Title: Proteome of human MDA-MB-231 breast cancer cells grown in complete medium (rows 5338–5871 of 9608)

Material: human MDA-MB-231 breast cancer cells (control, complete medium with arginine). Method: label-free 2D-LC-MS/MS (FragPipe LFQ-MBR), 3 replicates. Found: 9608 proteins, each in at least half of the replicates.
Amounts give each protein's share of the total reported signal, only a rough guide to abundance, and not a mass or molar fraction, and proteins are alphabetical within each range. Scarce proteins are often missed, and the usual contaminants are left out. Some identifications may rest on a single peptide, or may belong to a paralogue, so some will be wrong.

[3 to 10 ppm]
ABCB8 (Mitochondrial potassium channel ATP-binding subunit); ABCD4 (Lysosomal cobalamin transporter ABCD4); ABHD16A (Phosphatidylserine lipase ABHD16A); ABL1 (Tyrosine-protein kinase ABL1); ACOX3 (Peroxisomal acyl-coenzyme A oxidase 3); ACTR5 (Actin-related protein 5); ACYP2 (Acylphosphatase-2); ADGRG1 (Adhesion G-protein coupled receptor G1); AFTPH (Aftiphilin); AGFG2 (Arf-GAP domain and FG repeat-containing protein 2); AGMAT (Guanidino acid hydrolase, mitochondrial); AGPAT3 (1-acyl-sn-glycerol-3-phosphate acyltransferase gamma); AIRIM (AFG2-interacting ribosome maturation factor); AMZ2 (Archaemetzincin-2); ANKRD52 (Serine/threonine-protein phosphatase 6 regulatory ankyrin repeat subunit C); AP5Z1 (AP-5 complex subunit zeta-1); APBB1IP (Amyloid beta A4 precursor protein-binding family B member 1-interacting protein); APH1A (Gamma-secretase subunit APH-1A); ARHGAP27 (Rho GTPase-activating protein 27); ARHGEF40 (Rho guanine nucleotide exchange factor 40); ARK2N (Protein ARK2N); ARL6IP6 (ADP-ribosylation factor-like protein 6-interacting protein 6); ARRDC2 (Arrestin domain-containing protein 2); ATF1 (Cyclic AMP-dependent transcription factor ATF-1).
ATF6 (Cyclic AMP-dependent transcription factor ATF-6 alpha); ATF7IP (Activating transcription factor 7-interacting protein 1); ATG101 (Autophagy-related protein 101); ATG2B (Autophagy-related protein 2 homolog B); ATL1 (Atlastin-1); BAIAP2L1 (BAR/IMD domain-containing adapter protein 2-like 1); BBC3 (Bcl-2-binding component 3, isoforms 1/2); BCAS3 (BCAS3 microtubule associated cell migration factor); BCL7B (B-cell CLL/lymphoma 7 protein family member B); BCLAF3 (BCLAF1 and THRAP3 family member 3); BET1 (BET1 homolog); BOD1 (Biorientation of chromosomes in cell division protein 1); BPGM (Bisphosphoglycerate mutase); BRAT1 (Integrator complex assembly factor BRAT1); BRD1 (Bromodomain-containing protein 1); BRD7 (Bromodomain-containing protein 7); BRD9 (Bromodomain-containing protein 9); BTN2A1 (Butyrophilin subfamily 2 member A1); C19orf47 (Uncharacterized protein C19orf47); C1GALT1C1 (C1GALT1-specific chaperone 1); C3orf38 (Uncharacterized protein C3orf38); C6orf120 (UPF0669 protein C6orf120); CALCOCO1 (Calcium-binding and coiled-coil domain-containing protein 1); CAPN5 (Calpain-5).
CARD11 (Caspase recruitment domain-containing protein 11); CARMIL1 (F-actin-uncapping protein LRRC16A); CCDC134 (Coiled-coil domain-containing protein 134); CCDC174 (Coiled-coil domain-containing protein 174); CCDC186 (Coiled-coil domain-containing protein 186); CCDC78_HUMAN; CCHCR1 (Coiled-coil alpha-helical rod protein 1); CCNB2 (G2/mitotic-specific cyclin-B2); CCNC (Cyclin-C); CDC20 (Cell division cycle protein 20 homolog); CDC7 (Cell division cycle 7-related protein kinase); CDKN1B (Cyclin-dependent kinase inhibitor 1B); CDKN2AIPNL (CDKN2AIP N-terminal-like protein); CENATAC (Centrosomal AT-AC splicing factor); CEPT1 (Choline/ethanolaminephosphotransferase 1); CERS6 (Ceramide synthase 6); CHAF1A (Chromatin assembly factor 1 subunit A); CHD8 (Chromodomain-helicase-DNA-binding protein 8); CHEK2 (Serine/threonine-protein kinase Chk2); CHST14 (Carbohydrate sulfotransferase 14); CHTF8 (Chromosome transmission fidelity protein 8 homolog); CINP (Cyclin-dependent kinase 2-interacting protein); CKAP2L (Cytoskeleton-associated protein 2-like); CLIC3 (Chloride intracellular channel protein 3).
CLK3 (Dual specificity protein kinase CLK3); CNEP1R1 (Nuclear envelope phosphatase-regulatory subunit 1); CNNM3 (Metal transporter CNNM3); CNOT11 (CCR4-NOT transcription complex subunit 11); CNOT8 (CCR4-NOT transcription complex subunit 8); COA4 (Cytochrome c oxidase assembly factor 4 homolog, mitochondrial); COQ7 (NADPH-dependent 3-demethoxyubiquinone 3-hydroxylase, mitochondrial); CORO1A (Coronin-1A); COX16 (Cytochrome c oxidase assembly protein COX16 homolog, mitochondrial); COX6A1 (Cytochrome c oxidase subunit 6A1, mitochondrial); CRABP2 (Cellular retinoic acid-binding protein 2); CRBN (Protein cereblon); CRTC2 (CREB-regulated transcription coactivator 2); CYP27A1 (Sterol 26-hydroxylase, mitochondrial); DCAF6 (DDB1- and CUL4-associated factor 6); DCP2 (m7GpppN-mRNA hydrolase); DCUN1D3 (DCN1-like protein 3); DDB2 (DNA damage-binding protein 2); DECR2 (Peroxisomal 2,4-dienoyl-CoA reductase [(3E)-enoyl-CoA-producing]); DENND3 (DENN domain-containing protein 3); DESI1 (Desumoylating isopeptidase 1); DGKA (Diacylglycerol kinase alpha); DGKH (Diacylglycerol kinase eta); DHFR (Dihydrofolate reductase).
DHRS1 (Dehydrogenase/reductase SDR family member 1); DNAAF2 (Protein kintoun); DNAJB2 (DnaJ homolog subfamily B member 2); DNAJC16 (DnaJ homolog subfamily C member 16); DNTTIP1 (Deoxynucleotidyltransferase terminal-interacting protein 1); DPCD (Protein DPCD); DPYD (Dihydropyrimidine dehydrogenase [NADP(+)]); DROSHA (Ribonuclease 3); DTX3L (E3 ubiquitin-protein ligase DTX3L); DUSP5 (Dual specificity protein phosphatase 5); E2F4 (Transcription factor E2F4); EDEM3 (ER degradation-enhancing alpha-mannosidase-like protein 3); EEF2K (Eukaryotic elongation factor 2 kinase); EHHADH (Peroxisomal bifunctional enzyme); ELOF1 (Transcription elongation factor 1 homolog); EMC10 (ER membrane protein complex subunit 10); ENPP4 (Bis(5'-adenosyl)-triphosphatase ENPP4); ENST00000225428.5; ENST00000251101.7; ENST00000260867.4; ENST00000277315.5; ENST00000299697.7; ENST00000299821.11; ENST00000304877.13.
ENST00000305836.5; ENST00000320985.10; ENST00000322366.6; ENST00000323669.5; ENST00000323686.4; ENST00000339659.4; ENST00000341756.6; ENST00000357436.4; ENST00000358480.3; ENST00000366920.2; ENST00000367120.3; ENST00000367297.4; ENST00000369308.3; ENST00000370557.1; ENST00000375630.2; ENST00000377184.3; ENST00000382099.2; ENST00000382869.3; ENST00000389153.4; ENST00000389327.3; ENST00000393608.1; ENST00000397575.3; ENST00000401030.3; ENST00000402883.1.
ENST00000404460.1; ENST00000407584.3; ENST00000416670.2; ENST00000417535.2; ENST00000426837.2; ENST00000428214.1; ENST00000433931.2; ENST00000438132.3; ENST00000442725.1; ENST00000451945.1; ENST00000483239.2; ENST00000527216.1; ENST00000527661.1; ENST00000531072.1; ENST00000533683.2; ENST00000534050.1; ENST00000539938.1; ENST00000540170.1; ENST00000550722.1; ENTR1 (Endosome-associated-trafficking regulator 1); EVI5 (Ecotropic viral integration site 5 protein homolog); FAM169A (Soluble lamin-associated protein of 75 kDa); FAM177A1 (Protein FAM177A1); FAM234B (Protein FAM234B).
FAM76B (Protein FAM76B); FARP1 (FERM, ARHGEF and pleckstrin domain-containing protein 1); FBXL20 (F-box/LRR-repeat protein 20); FBXO7 (F-box only protein 7); FDX2 (Ferredoxin-2, mitochondrial); FGFR1OP2 (FGFR1 oncogene partner 2); FIG4 (Polyphosphoinositide phosphatase); FNBP4 (Formin-binding protein 4); FPGS (Folylpolyglutamate synthase, mitochondrial); GABPB1 (GA-binding protein subunit beta-1); GALK2 (N-acetylgalactosamine kinase); GALNT10 (Polypeptide N-acetylgalactosaminyltransferase 10); GATD1 (Glutamine amidotransferase-like class 1 domain-containing protein 1); GBP2 (Guanylate-binding protein 2); GDAP2 (Ganglioside-induced differentiation-associated protein 2); GDPD1 (Lysophospholipase D GDPD1); GINS1 (DNA replication complex GINS protein PSF1); GINS3 (DNA replication complex GINS protein PSF3); GINS4 (DNA replication complex GINS protein SLD5); GLIPR2 (Golgi-associated plant pathogenesis-related protein 1); GM2A (Ganglioside GM2 activator); GPATCH1 (G patch domain-containing protein 1); GPCPD1 (Glycerophosphocholine phosphodiesterase GPCPD1); GPS2 (G protein pathway suppressor 2).
GULP1 (PTB domain-containing engulfment adapter protein 1); HBEGF (Proheparin-binding EGF-like growth factor); HDAC3 (Histone deacetylase 3); HELZ (Probable helicase with zinc finger domain); HID1 (Protein HID1); HKDC1 (Hexokinase HKDC1); HLA-E (HLA class I histocompatibility antigen, alpha chain E); HOMER1 (Homer protein homolog 1); HPS3 (BLOC-2 complex member HPS3); HRH1 (Histamine H1 receptor); IFT52 (Intraflagellar transport protein 52 homolog); IL1RAP (Interleukin-1 receptor accessory protein); ING5 (Inhibitor of growth protein 5); INPP5B (Type II inositol 1,4,5-trisphosphate 5-phosphatase); INSR (Insulin receptor); IQSEC1 (IQ motif and SEC7 domain-containing protein 1); ISCA2 (Iron-sulfur cluster assembly 2 homolog, mitochondrial); ITPR1 (Inositol 1,4,5-trisphosphate-gated calcium channel ITPR1); JMJD6 (Bifunctional arginine demethylase and lysyl-hydroxylase JMJD6); JRKL (Jerky protein homolog-like); KCTD9 (BTB/POZ domain-containing protein KCTD9); KEAP1 (Kelch-like ECH-associated protein 1); KIF16B (Kinesin-like protein KIF16B); KIF20A (Kinesin-like protein KIF20A).
KLF4 (Krueppel-like factor 4); KLHL11 (Kelch-like protein 11); KLHL15 (Kelch-like protein 15); KMT2D (Histone-lysine N-methyltransferase 2D); LAMB2 (Laminin subunit beta-2); LDAF1 (Lipid droplet assembly factor 1); LDAH (Lipid droplet-associated hydrolase); LGMN (Legumain); LIMD2 (LIM domain-containing protein 2); LIMK1 (LIM domain kinase 1); LPIN1 (Phosphatidate phosphatase LPIN1); LRCH4 (Leucine-rich repeat and calponin homology domain-containing protein 4); LRP10 (Low-density lipoprotein receptor-related protein 10); LRRC14 (Leucine-rich repeat-containing protein 14); LRRC8E (Volume-regulated anion channel subunit LRRC8E); MALSU1 (Mitochondrial assembly of ribosomal large subunit protein 1); MAN1A2 (Mannosyl-oligosaccharide 1,2-alpha-mannosidase IB); MANBAL (Protein MANBAL); MAP3K2 (Mitogen-activated protein kinase kinase kinase 2); MAP4K3 (Mitogen-activated protein kinase kinase kinase kinase 3); MAPKAP1 (Target of rapamycin complex 2 subunit MAPKAP1); MAPKBP1 (Mitogen-activated protein kinase-binding protein 1); MAU2 (MAU2 chromatid cohesion factor homolog); MAZ (Myc-associated zinc finger protein).
MB21D2 (Nucleotidyltransferase MB21D2); MBLAC2 (Acyl-coenzyme A thioesterase MBLAC2); MBOAT1 (Membrane-bound glycerophospholipid O-acyltransferase 1); MCUB (Calcium uniporter regulatory subunit MCUb, mitochondrial); MED25 (Mediator of RNA polymerase II transcription subunit 25); MED29 (Mediator of RNA polymerase II transcription subunit 29); MEF2A (Myocyte-specific enhancer factor 2A); METTL15 (12S rRNA N(4)-cytidine methyltransferase METTL15); METTL26 (Methyltransferase-like 26); MFN1 (Mitofusin-1); MICAL3 ([F-actin]-monooxygenase MICAL3); MIEF1 (Mitochondrial dynamics protein MIEF1); MIF4GD (MIF4G domain-containing protein); MITD1 (MIT domain-containing protein 1); MKLN1 (Muskelin); MLYCD (Malonyl-CoA decarboxylase, mitochondrial); MORC3 (MORC family CW-type zinc finger protein 3); MPDZ (Multiple PDZ domain protein); MROH1 (Maestro heat-like repeat-containing protein family member 1); MRTFB (Myocardin-related transcription factor B); MSH3 (DNA mismatch repair protein Msh3); MSMO1 (Methylsterol monooxygenase 1); MT1X (Metallothionein-1X); MTF2 (Metal-response element-binding transcription factor 2).
MTFR1L (Mitochondrial fission regulator 1-like); MTMR2 (Phosphatidylinositol-3,5-bisphosphate 3-phosphatase MTMR2); MTMR9 (Myotubularin-related protein 9); MTO1 (5-taurinomethyluridine-[tRNA] synthase subunit MTO1, mitochondrial); MTRF1L (Peptide chain release factor 1-like, mitochondrial); MYL9 (Myosin regulatory light polypeptide 9); MYO5B (Unconventional myosin-Vb); MYO5C (Unconventional myosin-Vc); N4BP1 (NEDD4-binding protein 1); N6AMT1; NAA38 (N-alpha-acetyltransferase 38, NatC auxiliary subunit); NAT14 (Probable N-acetyltransferase 14); NAXD (ATP-dependent (S)-NAD(P)H-hydrate dehydratase); NCAPG2 (Condensin-2 complex subunit G2); NCK2 (Cytoplasmic protein NCK2); NDUFAF5 (Arginine-hydroxylase NDUFAF5, mitochondrial); NDUFAF7 (Protein arginine methyltransferase NDUFAF7, mitochondrial); NDUFB1 (NADH dehydrogenase [ubiquinone] 1 beta subcomplex subunit 1); NECTIN3 (Nectin-3); NFKBIB (NF-kappa-B inhibitor beta); NHEJ1 (Non-homologous end-joining factor 1); NHLRC3 (NHL repeat-containing protein 3); NHS (Actin remodeling regulator NHS); NHSL3 (NHS-like protein 3).
NIPSNAP1 (Protein NipSnap homolog 1); NISCH (Nischarin); NOMO1 (BOS complex subunit NOMO1); NOPCHAP1 (NOP protein chaperone 1); NQO1 (NAD(P)H dehydrogenase [quinone] 1); NRGN (Neurogranin); NTAN1 (Protein N-terminal asparagine amidohydrolase); NUBPL (Iron-sulfur cluster transfer protein NUBPL); NUDT12 (NAD-capped RNA hydrolase NUDT12); NUDT15 (Nucleotide triphosphate diphosphatase NUDT15); NUP42 (Nucleoporin NUP42); OCC1 (Overexpressed in colon carcinoma 1 protein); OGFRL1 (Opioid growth factor receptor-like protein 1); OSBPL11 (Oxysterol-binding protein-related protein 11); OSBPL2 (Oxysterol-binding protein-related protein 2); OSMR (Oncostatin-M-specific receptor subunit beta); P3H2 (Prolyl 3-hydroxylase 2); PALM2AKAP2 (PALM2-AKAP2 fusion protein); PARP12 (Protein mono-ADP-ribosyltransferase PARP12); PARS2 (Probable proline--tRNA ligase, mitochondrial); PAXIP1 (PAX-interacting protein 1); PCCA (Propionyl-CoA carboxylase alpha chain, mitochondrial); PDCD2 (Programmed cell death protein 2); PDE6D (Retinal rod rhodopsin-sensitive cGMP 3',5'-cyclic phosphodiesterase subunit delta).
PDSS1 (All trans-polyprenyl-diphosphate synthase PDSS1); PGK2 (Phosphoglycerate kinase 2); PHACTR4 (Phosphatase and actin regulator 4); PHF1 (PHD finger protein 1); PIK3CB (Phosphatidylinositol 4,5-bisphosphate 3-kinase catalytic subunit beta isoform); PIMREG (Protein PIMREG); PIP4P1 (Type 1 phosphatidylinositol 4,5-bisphosphate 4-phosphatase); PIP5K1A (Phosphatidylinositol 4-phosphate 5-kinase type-1 alpha); PITPNM1 (Membrane-associated phosphatidylinositol transfer protein 1); PKP4 (Plakophilin-4); PLCG2 (1-phosphatidylinositol 4,5-bisphosphate phosphodiesterase gamma-2); PLD1 (Phospholipase D1); PLD6 (Mitochondrial cardiolipin hydrolase); PLPP2 (Phospholipid phosphatase 2); PLSCR3 (Phospholipid scramblase 3); PLXNA2 (Plexin-A2); PMS2 (Mismatch repair endonuclease PMS2); PNPLA8 (Calcium-independent phospholipase A2-gamma); POC5 (Centrosomal protein POC5); POLE (DNA polymerase epsilon catalytic subunit A); POLR2M (DNA-directed RNA polymerase II subunit GRINL1A); POLR3E (DNA-directed RNA polymerase III subunit RPC5); POLR3H (DNA-directed RNA polymerase III subunit RPC8); PPL (Periplakin).
PPP1R3D (Protein phosphatase 1 regulatory subunit 3D); PRKACB (cAMP-dependent protein kinase catalytic subunit beta); PRKAG2 (5'-AMP-activated protein kinase subunit gamma-2); PROS1 (Vitamin K-dependent protein S); PRPF39 (Pre-mRNA-processing factor 39); PRR11 (Proline-rich protein 11); PRUNE1 (Exopolyphosphatase PRUNE1); PSMC3IP (Homologous-pairing protein 2 homolog); PTS (6-pyruvoyl tetrahydrobiopterin synthase); PTX3 (Pentraxin-related protein PTX3); PUS7L (Pseudouridylate synthase PUS7L); PUSL1 (tRNA pseudouridine synthase-like 1); RAB28 (Ras-related protein Rab-28); RAB30 (Ras-related protein Rab-30); RAB3IP (Rab-3A-interacting protein); RAB6B (Ras-related protein Rab-6B); RABEP2 (Rab GTPase-binding effector protein 2); RAD54L2 (Helicase ARIP4); RALGAPA1 (Ral GTPase-activating protein subunit alpha-1); RANBP10 (Ran-binding protein 10); RAPH1 (Ras-associated and pleckstrin homology domains-containing protein 1); RBKS (Ribokinase); RBMS3 (RNA-binding motif, single-stranded-interacting protein 3); RC3H1 (Roquin-1).
REL (Proto-oncogene c-Rel); RGS19 (Regulator of G-protein signaling 19); RHBDF2 (Inactive rhomboid protein 2); RIPK4 (Receptor-interacting serine/threonine-protein kinase 4); RMND5A (E3 ubiquitin-protein transferase RMND5A); RNF149 (E3 ubiquitin-protein ligase RNF149); ROR1 (Inactive tyrosine-protein kinase transmembrane receptor ROR1); RP9 (Retinitis pigmentosa 9 protein); RPP25 (Ribonuclease P protein subunit p25); RPS6KB1 (Ribosomal protein S6 kinase beta-1); RPS6KB2 (Ribosomal protein S6 kinase beta-2); RREB1 (Ras-responsive element-binding protein 1); RSBN1 (Lysine-specific demethylase 9); RSBN1L (Lysine-specific demethylase RSBN1L); RSPRY1 (RING finger and SPRY domain-containing protein 1); RUNX2 (Runt-related transcription factor 2); SAMD4B (Protein Smaug homolog 2); SAMD9 (Sterile alpha motif domain-containing protein 9); SARDH (Sarcosine dehydrogenase, mitochondrial); SASS6 (Spindle assembly abnormal protein 6 homolog); SATB2 (DNA-binding protein SATB2); SAV1 (Protein salvador homolog 1); SBF1 (Myotubularin-related protein 5); SCARB1 (Scavenger receptor class B member 1).
SDC1 (Syndecan-1); SEC22A (Vesicle-trafficking protein SEC22a); SERGEF (Secretion-regulating guanine nucleotide exchange factor); SESN2 (Sestrin-2); SETD2 (Histone-lysine N-methyltransferase SETD2); SFT2D3 (Vesicle transport protein SFT2C); SGF29 (SAGA-associated factor 29); SH2B3 (SH2B adapter protein 3); SH3PXD2A (SH3 and PX domain-containing protein 2A); SH3TC1 (SH3 domain and tetratricopeptide repeat-containing protein 1); SHKBP1 (SH3KBP1-binding protein 1); SIK2 (Serine/threonine-protein kinase SIK2); SIKE1 (Suppressor of IKBKE 1); SIRT2 (NAD-dependent protein deacetylase sirtuin-2); SKA2 (Spindle and kinetochore-associated protein 2); SLC25A19 (Mitochondrial thiamine pyrophosphate carrier); SLC25A26 (Mitochondrial S-adenosylmethionine carrier protein); SLC25A36 (Solute carrier family 25 member 36); SLC25A46 (Mitochondrial outer membrane protein SLC25A46); SLC38A10 (Solute carrier family 38 member 10); SLC39A11 (Zinc transporter ZIP11); SLC39A6 (Zinc transporter ZIP6); SLC39A9 (Zinc transporter ZIP9); SLC41A1 (Solute carrier family 41 member 1).
SLC5A6 (Sodium-dependent multivitamin transporter); SLC67A1 (Solute carrier family 67 member A1); SLC7A6OS (Probable RNA polymerase II nuclear localization protein SLC7A6OS); SLC9A6 (Sodium/hydrogen exchanger 6); SMG7 (Nonsense-mediated mRNA decay factor SMG7); SMIM20 (Small integral membrane protein 20); SNAPC1 (snRNA-activating protein complex subunit 1); SNIP1 (Smad nuclear-interacting protein 1); SNUPN (Snurportin-1); SNX24 (Sorting nexin-24); SNX30 (Sorting nexin-30); SNX33 (Sorting nexin-33); SOX13 (Transcription factor SOX-13); SPATA20 (Spermatogenesis-associated protein 20); SPATS2 (Spermatogenesis-associated serine-rich protein 2); SPDL1 (Protein Spindly); SPEN (Msx2-interacting protein); SPG11 (Spatacsin); SPINDOC (Spindlin interactor and repressor of chromatin-binding protein); SPTY2D1 (Protein SPT2 homolog); SSNA1 (Microtubule nucleation factor SSNA1); STAP2 (Signal-transducing adaptor protein 2); STARD3NL (STARD3 N-terminal-like protein); STARD7 (StAR-related lipid transfer protein 7, mitochondrial).
STING1 (Stimulator of interferon genes protein); STK33 (Serine/threonine-protein kinase 33); STK38L (Serine/threonine-protein kinase 38-like); STN1 (CST complex subunit STN1); STX2 (Syntaxin-2); STXBP6 (Syntaxin-binding protein 6); SUV39H2 (Histone-lysine N-methyltransferase SUV39H2); TADA3 (Transcriptional adapter 3); TAF6 (Transcription initiation factor TFIID subunit 6); TAF8 (Transcription initiation factor TFIID subunit 8); TANC2 (Protein TANC2); TANGO6 (Transport and Golgi organization protein 6 homolog); TAX1BP1 (Tax1-binding protein 1); TCEA3 (Transcription elongation factor A protein 3); TDP1 (Tyrosyl-DNA phosphodiesterase 1); TEFM (Transcription elongation factor, mitochondrial); TENM3 (Teneurin-3); TEX2 (Testis-expressed protein 2); TFDP1 (Transcription factor Dp-1); TGFBR2 (TGF-beta receptor type-2); THEM4 (Acyl-coenzyme A thioesterase THEM4); TIMM22 (Mitochondrial import inner membrane translocase subunit Tim22); TLCD3A (TLC domain-containing protein 3A); TLK1 (Serine/threonine-protein kinase tousled-like 1).
TMBIM6 (Bax inhibitor 1); TMCO6 (Transmembrane and coiled-coil domain-containing protein 6); TMED8 (Protein TMED8); TMEM126B (Complex I assembly factor TMEM126B, mitochondrial); TMEM181 (Transmembrane protein 181); TMEM63B (Mechanosensitive cation channel TMEM63B); TMEM68 (DGAT1/2-independent enzyme synthesizing storage lipids); TMEM9B (Transmembrane protein 9B); TNC (Tenascin); TNFAIP3 (Tumor necrosis factor alpha-induced protein 3); TNIK (TRAF2 and NCK-interacting protein kinase); TPRG1L (Tumor protein p63-regulated gene 1-like protein); TRANK1 (TPR and ankyrin repeat-containing protein 1); TRIM14 (Tripartite motif-containing protein 14); TRIM36 (E3 ubiquitin-protein ligase TRIM36); TRIM4 (E3 ubiquitin-protein ligase TRIM4); TRIML2 (Probable E3 ubiquitin-protein ligase TRIML2); TRMT13 (tRNA:m(4)X modification enzyme TRM13 homolog); TRMU (Mitochondrial tRNA-specific 2-thiouridylase 1); TRPT1 (tRNA 2'-phosphotransferase 1); TRUB2 (Pseudouridylate synthase TRUB2, mitochondrial); TSC22D2 (TSC22 domain family protein 2); TSC22D4 (TSC22 domain family protein 4); TSEN15 (tRNA-splicing endonuclease subunit Sen15).
TSPAN4 (Tetraspanin-4); TSPYL1 (Testis-specific Y-encoded-like protein 1); TTC17 (Tetratricopeptide repeat protein 17); TTF1 (Transcription termination factor 1); TTF2 (Transcription termination factor 2); TYK2 (Non-receptor tyrosine-protein kinase TYK2); TYW5 (tRNA wybutosine-synthesizing protein 5); UBA7 (Ubiquitin-like modifier-activating enzyme 7); UBE2G1 (Ubiquitin-conjugating enzyme E2 G1); UBE2L6 (Ubiquitin/ISG15-conjugating enzyme E2 L6); UBN1 (Ubinuclein-1); UBP1 (Upstream-binding protein 1); UGT8 (2-hydroxyacylsphingosine 1-beta-galactosyltransferase); UNC119 (Protein unc-119 homolog A); UNC93B1 (Protein unc-93 homolog B1); UQCC3 (Ubiquinol-cytochrome-c reductase complex assembly factor 3); UQCC6 (Ubiquinol-cytochrome c reductase complex assembly factor 6); USP28 (Ubiquitin carboxyl-terminal hydrolase 28); USP32 (Ubiquitin carboxyl-terminal hydrolase 32); USP4 (Ubiquitin carboxyl-terminal hydrolase 4); USP40 (Ubiquitin carboxyl-terminal hydrolase 40); VAMP2 (Vesicle-associated membrane protein 2); VPS37A (Vacuolar protein sorting-associated protein 37A); VWA5A (von Willebrand factor A domain-containing protein 5A).
WASHC3 (WASH complex subunit 3); WDR41 (WD repeat-containing protein 41); WDR59 (GATOR2 complex protein WDR59); WDR76 (WD repeat-containing protein 76); WIPI2 (WD repeat domain phosphoinositide-interacting protein 2); WWC1 (Protein KIBRA); WWP2 (NEDD4-like E3 ubiquitin-protein ligase WWP2); XPC (DNA repair protein complementing XP-C cells); XPR1 (Solute carrier family 53 member 1); XXYLT1 (Xyloside xylosyltransferase 1); ZBTB10 (Zinc finger and BTB domain-containing protein 10); ZBTB11 (Zinc finger and BTB domain-containing protein 11); ZBTB21 (Zinc finger and BTB domain-containing protein 21); ZC2HC1A (Zinc finger C2HC domain-containing protein 1A); ZDHHC17 (Palmitoyltransferase ZDHHC17); ZFAND3 (AN1-type zinc finger protein 3); ZFYVE16 (Zinc finger FYVE domain-containing protein 16); ZHX1 (Zinc fingers and homeoboxes protein 1); ZHX2 (Zinc fingers and homeoboxes protein 2); ZMYM4 (Zinc finger MYM-type protein 4); ZNF133 (Zinc finger protein 133); ZNF143 (Zinc finger protein 143); ZNF217 (Zinc finger protein 217); ZNF24 (Zinc finger protein 24).
ZNF428 (Zinc finger protein 428); ZNF574 (Zinc finger protein 574); ZNF579 (Zinc finger protein 579); ZNF609 (Zinc finger protein 609); ZNHIT6 (Box C/D snoRNA protein 1); ZYG11B (Protein zyg-11 homolog B).